== Carbohydrate kinase (SCO6978), Streptomyces coelicolor ==

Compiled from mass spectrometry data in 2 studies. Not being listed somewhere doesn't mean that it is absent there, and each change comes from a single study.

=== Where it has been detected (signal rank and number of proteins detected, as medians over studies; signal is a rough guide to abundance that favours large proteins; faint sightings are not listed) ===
• cultured cells [rank 990 of 2000 (2 studies, 840 to 1100)]

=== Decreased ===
• strain 2H1A vs wild type [Streptomyces coelicolor colonies grown on SFM agar]: 1.6× (n=3)
• strain 2H1I vs wild type [Streptomyces coelicolor colonies grown on SFM agar]: 1.9× (n=3)
• strain 8H1B vs wild type [Streptomyces coelicolor colonies grown on SFM agar]: 1.6× (n=3)
• strain 9H1B vs wild type [Streptomyces coelicolor colonies grown on SFM agar]: 1.6× (n=3)